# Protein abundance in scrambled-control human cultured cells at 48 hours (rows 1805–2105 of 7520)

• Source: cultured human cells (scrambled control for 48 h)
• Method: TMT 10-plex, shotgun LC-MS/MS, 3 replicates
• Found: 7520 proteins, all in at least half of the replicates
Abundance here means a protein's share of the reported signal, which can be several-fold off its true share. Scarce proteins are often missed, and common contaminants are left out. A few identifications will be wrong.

1805. TBCC, Tubulin-specific chaperone C; 69 ppm
1806. SNX1, Sorting nexin-1; 69 ppm
1807. NELFE, Negative elongation factor E; 69 ppm
1808. PLRG1, Pleiotropic regulator 1; 69 ppm
1809. CLPX, ATP-dependent clpX-like chaperone, mitochondrial; 69 ppm
1810. UTP15, U3 small nucleolar RNA-associated protein 15 homolog; 69 ppm
1811. LNPEP, Leucyl-cystinyl aminopeptidase; 68 ppm
1812. TRIP11, Thyroid receptor-interacting protein 11; 68 ppm
1813. ACACA, Acetyl-CoA carboxylase 1; 68 ppm
1814. EIF1AX, Eukaryotic translation initiation factor 1A, X-chromosomal; 68 ppm
1815. MRPL12, Large ribosomal subunit protein bL12m; 68 ppm
1816. C11orf68, UPF0696 protein C11orf68; 68 ppm
1817. LRP1, Prolow-density lipoprotein receptor-related protein 1; 68 ppm
1818. VPS45, Vacuolar protein sorting-associated protein 45; 68 ppm
1819. CDK11B, Cyclin-dependent kinase 11B; 68 ppm
1820. PPP6C, Serine/threonine-protein phosphatase 6 catalytic subunit; 68 ppm
1821. RPRD1B, Regulation of nuclear pre-mRNA domain-containing protein 1B; 68 ppm
1822. UBXN4, UBX domain-containing protein 4; 67 ppm
1823. CAMK2D, Calcium/calmodulin-dependent protein kinase type II subunit delta; 67 ppm
1824. EIF2B5, Translation initiation factor eIF2B subunit epsilon; 67 ppm
1825. CHMP4B, Charged multivesicular body protein 4b; 67 ppm
1826. MAPKAPK3, MAP kinase-activated protein kinase 3; 67 ppm
1827. SMARCA1, SWI/SNF-related matrix-associated actin-dependent regulator of chromatin subfamily A member 1; 67 ppm
1828. CMTR1, Cap-specific mRNA (nucleoside-2'-O-)-methyltransferase 1; 67 ppm
1829. MRPS31, Small ribosomal subunit protein mS31; 67 ppm
1830. RPS26P11, Putative ribosomal protein eS26-like; 67 ppm
1831. PTK7, Inactive tyrosine-protein kinase 7; 67 ppm
1832. TUBG1, Tubulin gamma-1 chain; 67 ppm
1833. LEMD2, LEM domain-containing protein 2; 67 ppm
1834. BLVRB, Flavin reductase (NADPH); 67 ppm
1835. EIF4E, Eukaryotic translation initiation factor 4E; 67 ppm
1836. POLR1A, DNA-directed RNA polymerase I subunit RPA1; 67 ppm
1837. TOR1AIP2, Torsin-1A-interacting protein 2; 66 ppm
1838. GOLGA3, Golgin subfamily A member 3; 66 ppm
1839. GRHPR, Glyoxylate reductase/hydroxypyruvate reductase; 66 ppm
1840. RBM6, RNA-binding protein 6; 66 ppm
1841. PRPSAP2, Phosphoribosyl pyrophosphate synthase-associated protein 2; 66 ppm
1842. HNRNPLL, Heterogeneous nuclear ribonucleoprotein L-like; 66 ppm
1843. RPS23, Small ribosomal subunit protein uS12; 66 ppm
1844. PLAU, Urokinase-type plasminogen activator; 66 ppm
1845. ACY1, Aminoacylase-1; 66 ppm
1846. ARHGEF18, Rho guanine nucleotide exchange factor 18; 66 ppm
1847. GYG1, Glycogenin-1; 66 ppm
1848. COPE, Coatomer subunit epsilon; 66 ppm
1849. PRMT3, Protein arginine N-methyltransferase 3; 66 ppm
1850. EFL1, Elongation factor-like GTPase 1; 66 ppm
1851. UFM1, Ubiquitin-fold modifier 1; 66 ppm
1852. NCOA5, Nuclear receptor coactivator 5; 66 ppm
1853. CZIB, CXXC motif containing zinc binding protein; 66 ppm
1854. CDC73, Parafibromin; 65 ppm
1855. SYMPK, Symplekin; 65 ppm
1856. RAB2B, Ras-related protein Rab-2B; 65 ppm
1857. ACTL6A, Actin-like protein 6A; 65 ppm
1858. TIPRL, TIP41-like protein; 65 ppm
1859. TWF1, Twinfilin-1; 65 ppm
1860. NOTCH2, Neurogenic locus notch homolog protein 2; 65 ppm
1861. FHOD1, FH1/FH2 domain-containing protein 1; 65 ppm
1862. WDR6, tRNA (34-2'-O)-methyltransferase regulator WDR6; 65 ppm
1863. FTH1, Ferritin heavy chain; 65 ppm
1864. COPS4, COP9 signalosome complex subunit 4; 65 ppm
1865. SPECC1, Cytospin-B; 65 ppm
1866. WBP11, WW domain-binding protein 11; 65 ppm
1867. CLASP2, CLIP-associating protein 2; 65 ppm
1868. SLC25A22, Mitochondrial glutamate carrier 1; 65 ppm
1869. PDCD10, Programmed cell death protein 10; 65 ppm
1870. NFKB2, Nuclear factor NF-kappa-B p100 subunit; 65 ppm
1871. EML4, Echinoderm microtubule-associated protein-like 4; 65 ppm
1872. PML, Protein PML; 64 ppm
1873. AK3, GTP:AMP phosphotransferase AK3, mitochondrial; 64 ppm
1874. ATP2C1, Calcium-transporting ATPase type 2C member 1; 64 ppm
1875. KIF23, Kinesin-like protein KIF23; 64 ppm
1876. DCK, Deoxycytidine kinase; 64 ppm
1877. MRPS9, Small ribosomal subunit protein uS9m; 64 ppm
1878. CMAS, N-acylneuraminate cytidylyltransferase; 64 ppm
1879. BCAT2, Branched-chain-amino-acid aminotransferase, mitochondrial; 64 ppm
1880. GABARAPL2, Gamma-aminobutyric acid receptor-associated protein-like 2; 64 ppm
1881. NDUFS2, NADH dehydrogenase [ubiquinone] iron-sulfur protein 2, mitochondrial; 64 ppm
1882. GNPDA2, Glucosamine-6-phosphate deaminase 2; 64 ppm
1883. MRPL45, Large ribosomal subunit protein mL45; 64 ppm
1884. ATXN10, Ataxin-10; 63 ppm
1885. SNRNP40, U5 small nuclear ribonucleoprotein 40 kDa protein; 63 ppm
1886. TMTC3, Protein O-mannosyl-transferase TMTC3; 63 ppm
1887. FAH, Fumarylacetoacetase; 63 ppm
1888. PFDN6, Prefoldin subunit 6; 63 ppm
1889. RBM28, RNA-binding protein 28; 63 ppm
1890. PRKCD, Protein kinase C delta type; 63 ppm
1891. EPS15, Epidermal growth factor receptor substrate 15; 63 ppm
1892. CIAO1, Probable cytosolic iron-sulfur protein assembly protein CIAO1; 63 ppm
1893. RETSAT, All-trans-retinol 13,14-reductase; 63 ppm
1894. PFDN1, Prefoldin subunit 1; 63 ppm
1895. RBM17, Splicing factor 45; 63 ppm
1896. PIP4K2A, Phosphatidylinositol 5-phosphate 4-kinase type-2 alpha; 63 ppm
1897. PNPO, Pyridoxine-5'-phosphate oxidase; 63 ppm
1898. GPAT3, Glycerol-3-phosphate acyltransferase 3; 63 ppm
1899. TMSB4X, Thymosin beta-4; 63 ppm
1900. SPATS2L, SPATS2-like protein; 63 ppm
1901. METAP1, Methionine aminopeptidase 1; 63 ppm
1902. MYO18A, Unconventional myosin-XVIIIa; 63 ppm
1903. GALE, UDP-glucose 4-epimerase; 63 ppm
1904. BMS1, Ribosome biogenesis protein BMS1 homolog; 62 ppm
1905. MTA3, Metastasis-associated protein MTA3; 62 ppm
1906. NUP188, Nucleoporin NUP188; 62 ppm
1907. MCCC2, Methylcrotonoyl-CoA carboxylase beta chain, mitochondrial; 62 ppm
1908. NAA10, N-alpha-acetyltransferase 10; 62 ppm
1909. UAP1L1, UDP-N-acetylhexosamine pyrophosphorylase-like protein 1; 62 ppm
1910. TSNAX, Translin-associated protein X; 62 ppm
1911. GABARAP, Gamma-aminobutyric acid receptor-associated protein; 62 ppm
1912. PNPT1, Polyribonucleotide nucleotidyltransferase 1, mitochondrial; 62 ppm
1913. AIP, AH receptor-interacting protein; 62 ppm
1914. UQCRB, Cytochrome b-c1 complex subunit 7; 62 ppm
1915. TGFBR2, TGF-beta receptor type-2; 62 ppm
1916. SNRPC, U1 small nuclear ribonucleoprotein C; 62 ppm
1917. PPIE, Peptidyl-prolyl cis-trans isomerase E; 62 ppm
1918. RAF1, RAF proto-oncogene serine/threonine-protein kinase; 62 ppm
1919. UPP1, Uridine phosphorylase 1; 62 ppm
1920. DAZAP1, DAZ-associated protein 1; 62 ppm
1921. ALDH1A3, Retinaldehyde dehydrogenase 3; 62 ppm
1922. PRKAR1B, cAMP-dependent protein kinase type I-beta regulatory subunit; 62 ppm
1923. TACC3, Transforming acidic coiled-coil-containing protein 3; 62 ppm
1924. GRB2, Growth factor receptor-bound protein 2; 62 ppm
1925. OSGEP, tRNA N6-adenosine threonylcarbamoyltransferase; 62 ppm
1926. SF3B4, Splicing factor 3B subunit 4; 61 ppm
1927. DLGAP5, Disks large-associated protein 5; 61 ppm
1928. FNDC3B, Fibronectin type III domain-containing protein 3B; 61 ppm
1929. MESD, LRP chaperone MESD; 61 ppm
1930. TRIP12, E3 ubiquitin-protein ligase TRIP12; 61 ppm
1931. GNA11, Guanine nucleotide-binding protein subunit alpha-11; 61 ppm
1932. SEC13, Protein SEC13 homolog; 61 ppm
1933. STAMBP, STAM-binding protein; 61 ppm
1934. NIP7, 60S ribosome subunit biogenesis protein NIP7 homolog; 61 ppm
1935. CPT1A, Carnitine O-palmitoyltransferase 1, liver isoform; 61 ppm
1936. CCDC6, Coiled-coil domain-containing protein 6; 61 ppm
1937. PARP4, Protein mono-ADP-ribosyltransferase PARP4; 61 ppm
1938. DIMT1, Dimethyladenosine transferase; 61 ppm
1939. PPP2R5E, Serine/threonine-protein phosphatase 2A 56 kDa regulatory subunit epsilon isoform; 61 ppm
1940. ERLIN2, Erlin-2; 61 ppm
1941. RALB, Ras-related protein Ral-B; 61 ppm
1942. DNTTIP2, Deoxynucleotidyltransferase terminal-interacting protein 2; 61 ppm
1943. SLIRP, SRA stem-loop-interacting RNA-binding protein, mitochondrial; 61 ppm
1944. TTC38, Tetratricopeptide repeat protein 38; 61 ppm
1945. DYNLL1, Dynein light chain 1, cytoplasmic; 61 ppm
1946. NIPSNAP3A, Protein NipSnap homolog 3A; 61 ppm
1947. AKR1A1, Aldo-keto reductase family 1 member A1; 60 ppm
1948. AK4, Adenylate kinase 4, mitochondrial; 60 ppm
1949. ARHGEF28, Rho guanine nucleotide exchange factor 28; 60 ppm
1950. CYB5B, Cytochrome b5 type B; 60 ppm
1951. RRAS2, Ras-related protein R-Ras2; 60 ppm
1952. U2SURP, U2 snRNP-associated SURP motif-containing protein; 60 ppm
1953. SRI, Sorcin; 60 ppm
1954. FHIP2A, FHF complex subunit HOOK interacting protein 2A; 60 ppm
1955. MRPS22, Small ribosomal subunit protein mS22; 60 ppm
1956. POP1, Ribonucleases P/MRP protein subunit POP1; 60 ppm
1957. EIF3J, Eukaryotic translation initiation factor 3 subunit J; 60 ppm
1958. EPS15L1, Epidermal growth factor receptor substrate 15-like 1; 60 ppm
1959. AHCTF1, Protein ELYS; 60 ppm
1960. IFIT3, Interferon-induced protein with tetratricopeptide repeats 3; 60 ppm
1961. MAP4K4, Mitogen-activated protein kinase kinase kinase kinase 4; 60 ppm
1962. SLAIN2, SLAIN motif-containing protein 2; 60 ppm
1963. PSMD9, 26S proteasome non-ATPase regulatory subunit 9; 60 ppm
1964. TBC1D13, TBC1 domain family member 13; 60 ppm
1965. MAGT1, Dolichyl-diphosphooligosaccharide--protein glycosyltransferase subunit MAGT1; 60 ppm
1966. YTHDF2, YTH domain-containing family protein 2; 60 ppm
1967. PRRC2A, Protein PRRC2A; 60 ppm
1968. VPS26A, Vacuolar protein sorting-associated protein 26A; 59 ppm
1969. EPHB3, Ephrin type-B receptor 3; 59 ppm
1970. PCYT1A, Choline-phosphate cytidylyltransferase A; 59 ppm
1971. MRPL3, Large ribosomal subunit protein uL3m; 59 ppm
1972. SPTBN4, Spectrin beta chain, non-erythrocytic 4; 59 ppm
1973. UBE2D3, Ubiquitin-conjugating enzyme E2 D3; 59 ppm
1974. TBL1XR1, F-box-like/WD repeat-containing protein TBL1XR1; 59 ppm
1975. IFIT5, Interferon-induced protein with tetratricopeptide repeats 5; 59 ppm
1976. PLCB3, 1-phosphatidylinositol 4,5-bisphosphate phosphodiesterase beta-3; 59 ppm
1977. BCAR1, Breast cancer anti-estrogen resistance protein 1; 59 ppm
1978. LGALS8, Galectin-8; 59 ppm
1979. TRIOBP, TRIO and F-actin-binding protein; 59 ppm
1980. DIDO1, Death-inducer obliterator 1; 59 ppm
1981. UBQLN1, Ubiquilin-1; 59 ppm
1982. M6PR, Cation-dependent mannose-6-phosphate receptor; 59 ppm
1983. BRIX1, Ribosome biogenesis protein BRX1 homolog; 59 ppm
1984. PKN1, Serine/threonine-protein kinase N1; 59 ppm
1985. PDE12, 2',5'-phosphodiesterase 12; 59 ppm
1986. SSR1, Translocon-associated protein subunit alpha; 59 ppm
1987. CSNK1A1, Casein kinase I isoform alpha; 59 ppm
1988. SGPL1, Sphingosine-1-phosphate lyase 1; 59 ppm
1989. NCBP1, Nuclear cap-binding protein subunit 1; 59 ppm
1990. NOSIP, Nitric oxide synthase-interacting protein; 59 ppm
1991. ARFGEF2, Brefeldin A-inhibited guanine nucleotide-exchange protein 2; 59 ppm
1992. NBR1, Next to BRCA1 gene 1 protein; 59 ppm
1993. GNL1, Guanine nucleotide-binding protein-like 1; 58 ppm
1994. KRAS, GTPase KRas; 58 ppm
1995. SEC24A, Protein transport protein Sec24A; 58 ppm
1996. MTPN, Myotrophin; 58 ppm
1997. FKBP2, Peptidyl-prolyl cis-trans isomerase FKBP2; 58 ppm
1998. CTH, Cystathionine gamma-lyase; 58 ppm
1999. CIT, Citron Rho-interacting kinase; 58 ppm
2000. SBNO1, Protein strawberry notch homolog 1; 58 ppm
2001. IRGQ, Immunity-related GTPase family Q protein; 58 ppm
2002. TACSTD2, Tumor-associated calcium signal transducer 2; 58 ppm
2003. SNRPD1, Small nuclear ribonucleoprotein Sm D1; 58 ppm
2004. ARL8B, ADP-ribosylation factor-like protein 8B; 58 ppm
2005. RABGGTA, Geranylgeranyl transferase type-2 subunit alpha; 58 ppm
2006. RAP1B, Ras-related protein Rap-1b; 58 ppm
2007. USP24, Ubiquitin carboxyl-terminal hydrolase 24; 58 ppm
2008. ERBIN, Erbin; 57 ppm
2009. DUT, Deoxyuridine 5'-triphosphate nucleotidohydrolase, mitochondrial; 57 ppm
2010. CCDC57, Coiled-coil domain-containing protein 57; 57 ppm
2011. STK39, STE20/SPS1-related proline-alanine-rich protein kinase; 57 ppm
2012. ARGLU1, Arginine and glutamate-rich protein 1; 57 ppm
2013. CBR3, Carbonyl reductase [NADPH] 3; 57 ppm
2014. DYNLL2, Dynein light chain 2, cytoplasmic; 57 ppm
2015. CCNB1, G2/mitotic-specific cyclin-B1; 57 ppm
2016. SLC38A1, Sodium-coupled neutral amino acid symporter 1; 57 ppm
2017. HERC2, E3 ubiquitin-protein ligase HERC2; 57 ppm
2018. KDM3B, Lysine-specific demethylase 3B; 57 ppm
2019. LIMCH1, LIM and calponin homology domains-containing protein 1; 57 ppm
2020. MAPK9, Mitogen-activated protein kinase 9; 57 ppm
2021. NMT1, Glycylpeptide N-tetradecanoyltransferase 1; 57 ppm
2022. CD46, Membrane cofactor protein; 57 ppm
2023. PCYT2, Ethanolamine-phosphate cytidylyltransferase; 57 ppm
2024. WDR36, WD repeat-containing protein 36; 57 ppm
2025. NDUFA10, NADH dehydrogenase [ubiquinone] 1 alpha subcomplex subunit 10, mitochondrial; 57 ppm
2026. DHX8, ATP-dependent RNA helicase DHX8; 57 ppm
2027. MRPL15, Large ribosomal subunit protein uL15m; 57 ppm
2028. KIAA1217, Sickle tail protein homolog; 57 ppm
2029. RRP9, U3 small nucleolar RNA-interacting protein 2; 57 ppm
2030. KNTC1, Kinetochore-associated protein 1; 57 ppm
2031. GSDME, Gasdermin-E; 57 ppm
2032. GFPT2, Glutamine--fructose-6-phosphate aminotransferase [isomerizing] 2; 57 ppm
2033. NFKB1, Nuclear factor NF-kappa-B p105 subunit; 57 ppm
2034. CHMP2B, Charged multivesicular body protein 2b; 57 ppm
2035. CTR9, RNA polymerase-associated protein CTR9 homolog; 56 ppm
2036. MAPRE3, Microtubule-associated protein RP/EB family member 3; 56 ppm
2037. TMF1, TATA element modulatory factor; 56 ppm
2038. PRKAG1, 5'-AMP-activated protein kinase subunit gamma-1; 56 ppm
2039. CTSZ, Cathepsin Z; 56 ppm
2040. CDC42BPA, Serine/threonine-protein kinase MRCK alpha; 56 ppm
2041. CSNK2B, Casein kinase II subunit beta; 56 ppm
2042. SRP9, Signal recognition particle 9 kDa protein; 56 ppm
2043. RBM8A, RNA-binding protein 8A; 56 ppm
2044. ACSL1, Long-chain-fatty-acid--CoA ligase 1; 56 ppm
2045. DSG2, Desmoglein-2; 56 ppm
2046. FCHO2, F-BAR domain only protein 2; 56 ppm
2047. SLC1A5, Neutral amino acid transporter B(0); 56 ppm
2048. RRM2, Ribonucleoside-diphosphate reductase subunit M2; 56 ppm
2049. PTPN12, Tyrosine-protein phosphatase non-receptor type 12; 56 ppm
2050. NEDD4, E3 ubiquitin-protein ligase NEDD4; 56 ppm
2051. PTPRF, Receptor-type tyrosine-protein phosphatase F; 56 ppm
2052. PGAM5, Serine/threonine-protein phosphatase PGAM5, mitochondrial; 56 ppm
2053. GSK3B, Glycogen synthase kinase-3 beta; 56 ppm
2054. UTP6, U3 small nucleolar RNA-associated protein 6 homolog; 56 ppm
2055. YTHDC1, YTH domain-containing protein 1; 55 ppm
2056. SAP30BP, SAP30-binding protein; 55 ppm
2057. AGFG1, Arf-GAP domain and FG repeat-containing protein 1; 55 ppm
2058. ARL8A, ADP-ribosylation factor-like protein 8A; 55 ppm
2059. NIF3L1, NIF3-like protein 1; 55 ppm
2060. ACOT9, Acyl-coenzyme A thioesterase 9, mitochondrial; 55 ppm
2061. UQCR10, Cytochrome b-c1 complex subunit 9; 55 ppm
2062. TP53I3, Quinone oxidoreductase PIG3; 55 ppm
2063. NAA50, N-alpha-acetyltransferase 50; 55 ppm
2064. PCM1, Pericentriolar material 1 protein; 55 ppm
2065. PPP6R3, Serine/threonine-protein phosphatase 6 regulatory subunit 3; 55 ppm
2066. MCAM, Cell surface glycoprotein MUC18; 55 ppm
2067. CERS2, Ceramide synthase 2; 55 ppm
2068. AAMP, Angio-associated migratory cell protein; 55 ppm
2069. MT-CO2, Cytochrome c oxidase subunit 2; 55 ppm
2070. LRBA, Lipopolysaccharide-responsive and beige-like anchor protein; 55 ppm
2071. MVB12A, Multivesicular body subunit 12A; 55 ppm
2072. AGL, Glycogen debranching enzyme; 55 ppm
2073. PRKAA1, 5'-AMP-activated protein kinase catalytic subunit alpha-1; 55 ppm
2074. TOMM5, Mitochondrial import receptor subunit TOM5 homolog; 55 ppm
2075. RPS28, Small ribosomal subunit protein eS28; 55 ppm
2076. CDK11A, Cyclin-dependent kinase 11A; 55 ppm
2077. RFC5, Replication factor C subunit 5; 55 ppm
2078. ECI2, Enoyl-CoA delta isomerase 2; 55 ppm
2079. MRPS15, Small ribosomal subunit protein uS15m; 55 ppm
2080. TUBGCP2, Gamma-tubulin complex component 2; 54 ppm
2081. IMPA1, Inositol monophosphatase 1; 54 ppm
2082. DNAAF5, Dynein axonemal assembly factor 5; 54 ppm
2083. PRPSAP1, Phosphoribosyl pyrophosphate synthase-associated protein 1; 54 ppm
2084. SNRPB, Small nuclear ribonucleoprotein-associated proteins B and B'; 54 ppm
2085. IQGAP2, Ras GTPase-activating-like protein IQGAP2; 54 ppm
2086. ANAPC7, Anaphase-promoting complex subunit 7; 54 ppm
2087. ZFYVE19, Abscission/NoCut checkpoint regulator; 54 ppm
2088. IK, Protein Red; 54 ppm
2089. H1-10, Histone H1.10; 54 ppm
2090. AP1G2, AP-1 complex subunit gamma-like 2; 54 ppm
2091. DFFA, DNA fragmentation factor subunit alpha; 54 ppm
2092. WDR26, WD repeat-containing protein 26; 54 ppm
2093. WNK1, Serine/threonine-protein kinase WNK1; 54 ppm
2094. YOD1, Ubiquitin thioesterase OTU1; 54 ppm
2095. PPP1R9B, Neurabin-2; 54 ppm
2096. METTL13, eEF1A lysine and N-terminal methyltransferase; 54 ppm
2097. GRN, Progranulin; 54 ppm
2098. SCAMP3, Secretory carrier-associated membrane protein 3; 54 ppm
2099. UQCRQ, Cytochrome b-c1 complex subunit 8; 54 ppm
2100. MRPL39, Large ribosomal subunit protein mL39; 53 ppm
2101. SRSF11, Serine/arginine-rich splicing factor 11; 53 ppm
2102. VAMP3, Vesicle-associated membrane protein 3; 53 ppm
2103. HBS1L, HBS1-like protein; 53 ppm
2104. EXOC5, Exocyst complex component 5; 53 ppm
2105. CLASP1, CLIP-associating protein 1; 53 ppm